**TG 16:0_26:0_18:1**

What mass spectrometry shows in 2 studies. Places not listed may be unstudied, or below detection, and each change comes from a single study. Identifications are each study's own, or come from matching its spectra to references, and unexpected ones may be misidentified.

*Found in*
  MIA PaCa-2 cells (Homo sapiens): 1 study
  adrenal gland (Mus musculus): 1 study
  brown adipose tissue (Mus musculus): 1 study
  kidney (Mus musculus): 1 study